Proteins co-purifying with GFP-tagged CENP-A (Cnp1) chromatin from fission yeast, compared with untagged cells

In fission yeast, the histone H3 variant CENP-A (Cnp1) marks centromeres and directs kinetochore assembly. Chromatin from cells carrying GFP-tagged Cnp1 was solubilised with micrococcal nuclease and affinity-selected with anti-GFP antibodies. Untagged cells processed the same way served as the background control, so the proteins that stand out are those that co-purify with CENP-A nucleosomes.

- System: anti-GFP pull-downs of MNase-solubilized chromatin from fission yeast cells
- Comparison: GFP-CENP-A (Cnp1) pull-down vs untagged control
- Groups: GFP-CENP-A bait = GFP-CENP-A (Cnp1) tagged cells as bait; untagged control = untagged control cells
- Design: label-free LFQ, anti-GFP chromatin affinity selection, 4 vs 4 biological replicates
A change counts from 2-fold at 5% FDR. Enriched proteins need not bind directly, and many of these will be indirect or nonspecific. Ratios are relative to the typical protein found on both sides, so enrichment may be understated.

Of 2322 proteins compared, 118 were enriched.

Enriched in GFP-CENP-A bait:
Inner kinetochore subunit fta2 (fta2): 5300-fold; Inner kinetochore subunit mis6 (mis6): 4000-fold; Inner kinetochore subunit cnp20 (cnp20): 2900-fold; DNA topoisomerase 1 (top1): 2200-fold; Inner kinetochore subunit cnl2 (cnl2): 1300-fold; Uncharacterized RING finger protein C548.05c (SPCC548.05c): 830-fold; FACT complex subunit spt16 (spt16): 790-fold; ATPase histone chaperone abo1 (abo1): 750-fold; Inner kinetochore subunit cnp3 (cnp3): 700-fold; Transcription elongation factor spt6 (spt6): 600-fold; FACT complex subunit pob3 (pob3): 590-fold; Histone H3.1/H3.2 (hht1): 590-fold; Chromatin-associated protein swi6 (swi6): 530-fold; Histone H4 (hhf1): 480-fold; Histone H2B-alpha (htb1): 430-fold; Transcription factor IIIB 60 kDa subunit (brf1): 430-fold; Origin recognition complex subunit 4 (orc4): 380-fold; ATP-dependent helicase rhp16 (rhp16): 360-fold; Probable DNA-directed RNA polymerase III subunit rpc6 (rpc6): 310-fold; DNA topoisomerase 2 (top2): 300-fold; Lysine-specific histone demethylase 1 (lsd1): 190-fold; Lysine-specific histone demethylase 2 (lsd2): 190-fold; Probable actin-related protein 8 (SPAC664.02c): 180-fold; DNA-directed RNA polymerase III subunit rpc4 (rpc53): 170-fold; Histone H2A-alpha (hta1): 160-fold; Transcription factor tau subunit sfc3 (sfc3): 130-fold.
Origin recognition complex subunit 1 (orc1): 120-fold; DNA-directed RNA polymerase III subunit rpc31 (rpc31): 110-fold; Spindle pole body protein pcp1 (pcp1): 98-fold; INO80 complex subunit 4 (ies4): 95-fold; Chromatin-remodeling complex subunit ies6 (ies6): 91-fold; Chromatin-remodeling ATPase INO80 (ino80): 87-fold; Paired amphipathic helix protein pst2 (pst2): 86-fold; Actin-like protein arp5 (arp5): 80-fold; Chromodomain helicase hrp1 (hrp1): 79-fold; DNA-directed RNA polymerase III subunit rpc3 (rpc82): 72-fold; Uncharacterized protein C2F7.07c (SPAC2F7.07c): 72-fold; Origin recognition complex subunit 3 (orc3): 65-fold; DNA-directed RNA polymerase III subunit rpc1 (rpc1): 65-fold; Chromatin modification-related protein eaf3 (alp13): 54-fold; Transcription initiation factor IIA subunit 2 (toa2): 49-fold; DNA repair protein rhp7 (rhp7): 41-fold; DNA-directed RNA polymerase III subunit rpc5 (rpc37): 40-fold; Protein hir1 (hip1): 36-fold; Transcription initiation factor TFIID subunit 14 (tfg3): 34-fold; Histone H3-like centromeric protein cnp1 (cnp1): 33-fold; AP-1-like transcription factor (pap1): 32-fold; Actin-related protein 4 (alp5): 31-fold; Switch-activating protein 1 (sap1): 29-fold; SWM histone demethylase complex subunit phf2 (phf2): 28-fold; DNA mismatch repair protein msh6 (msh6): 27-fold; DNA-directed RNA polymerases I, II, and III subunit RPABC2 (rpb6): 26-fold.
DNA-directed RNA polymerase III subunit RPC2 (rpc2): 21-fold; DNA-directed RNA polymerase III subunit RPC10 (rpc11): 20-fold; Chromodomain helicase hrp3 (hrp3): 20-fold; DNA-directed RNA polymerase III subunit rpc8 (rpc25): 19-fold; RuvB-like helicase 2 (rvb2): 19-fold; Histone acetyltransferase mst2 (mst2): 18-fold; SWR1 complex bromodomain subunit bdf1 (bdf1): 17-fold; RuvB-like helicase 1 (rvb1): 17-fold; Histone H2A.Z (pht1): 16-fold; DNA-directed RNA polymerases I and III subunit RPAC2 (rpc19): 14-fold; DNA-directed RNA polymerases I and III subunit RPAC1 (rpc40): 12-fold; DNA-directed RNA polymerases I, II, and III subunit RPABC1 (rpb5): 12-fold; DNA-directed RNA polymerase II subunit rpb7 (rpb7): 11-fold; DNA-directed RNA polymerases I, II, and III subunit RPABC3 (rpb8): 9.5-fold; DNA mismatch repair protein msh2 (msh2): 9-fold; DNA-directed RNA polymerases I, II, and III subunit RPABC5 (rpb10): 8-fold; Structural maintenance of chromosomes protein 3 (psm3): 7.8-fold; DNA-directed RNA polymerase II subunit RPB11 (rpb11): 7.7-fold; DNA-directed RNA polymerase II subunit rpb1 (rpb1): 7.5-fold; DNA-directed RNA polymerase II subunit rpb4 (rpb4): 7.3-fold; DNA-directed RNA polymerase II subunit RPB9 (rpb9): 6.5-fold; DNA-directed RNA polymerase II subunit RPB2 (rpb2): 5.8-fold; Histone deacetylase clr6 (clr6): 5.7-fold; DNA-directed RNA polymerase II subunit RPB3 (rpb3): 5.5-fold; RbAp48-related WD40 repeat-containing protein prw1 (prw1): 5.2-fold; Transcription factor iws1 (iws1): 4.7-fold.
Thioredoxin domain-containing protein C13F5.05, mitochondrial (SPAC13F5.05): 2.9-fold; DNA replication licensing factor mcm4 (mcm4): 2.8-fold; Casein kinase II subunit beta (ckb1): 2.6-fold; Casein kinase II subunit alpha (cka1): 2.5-fold.

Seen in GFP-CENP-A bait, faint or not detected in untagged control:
Inner kinetochore subunit mis15 (mis15): 4/4 replicates; Inner kinetochore subunit mal2 (mal2): 4/4 replicates; Inner kinetochore subunit mis17 (mis17): 4/4 replicates; Inner kinetochore subunit fta4 (fta4): 4/4 replicates; Inner kinetochore subunit fta7 (fta7): 4/4 replicates; Transcription factor TFIIIB component B'' (bdp1): 4/4 replicates; Inner kinetochore subunit fta3 (fta3): 4/4 replicates; Inner kinetochore subunit wip1 (wip1): 4/4 replicates; Inner kinetochore subunit mhf2 (mhf2): 4/4 replicates; DASH complex subunit dad1 (dad1): 4/4 replicates; DNA-directed RNA polymerase III subunit rpc9 (rpc17): 4/4 replicates; Uncharacterized protein C25B8.20 (SPAC25B8.20): 4/4 replicates; Inner kinetochore subunit fta6 (fta6): 4/4 replicates; ATPase with bromodomain protein abo2 (abo2): 4/4 replicates; PARP-type zinc finger-containing protein C2A9.07c (SPBC2A9.07c): 4/4 replicates; Putative transcription factor tau subunit sfc9 (sfc9): 4/4 replicates; Ubiquitin-like protein pmt3/smt3 (pmt3): 4/4 replicates; Karyogamy meiotic segregation protein 2 (kms2): 4/4 replicates; Negative cofactor 2 complex subunit beta (ncb2): 4/4 replicates; Spindle assembly checkpoint protein bub3 (bub3): 4/4 replicates; ATP-dependent DNA helicase II subunit 2 (pku80): 4/4 replicates; ATP-dependent DNA helicase II subunit 1 (pku70): 4/4 replicates; Putative JmjC domain-containing histone demethylation protein 1 (jhd1): 4/4 replicates; Histone promoter control protein 2 (hpc2): 4/4 replicates; Kinetochore protein spc24 (spc24): 4/4 replicates; Meiotically up-regulated gene 183 protein (mug183): 4/4 replicates.
Outer kinetochore KNL1 complex subunit sos7 (sos7): 4/4 replicates; Elongin-C (elc1): 4/4 replicates; Centromere protein mis12 (mis12): 4/4 replicates; Transcription initiation factor IIA large subunit (toa1): 4/4 replicates; CENP-A histone chaperone scm3 (scm3): 4/4 replicates; BRCT-containing protein 1 (brc1): 4/4 replicates; Uncharacterized protein C685.08 (SPBC685.08): 4/4 replicates; CENP-A recruiting complex protein mis19 (mis19): 4/4 replicates; PWWP domain-containing protein 3 (pdp3): 4/4 replicates; Protein spt2 (spt2): 4/4 replicates.

Many inner kinetochore (CCAN-type) subunits lead the list, including Mis6, Fta2, Cnp20, Cnl2 and Cnp3, with Mis15, Mal2, Mis17 and other Fta proteins detected only with the bait. Core histones, FACT (Spt16, Pob3), Spt6 and the Ino80 subunit Arp8 are also enriched. Because whole chromatin fragments are captured, some of these general chromatin factors and RNA polymerase III machinery may bind neighbouring H3 nucleosomes or DNA rather than CENP-A itself.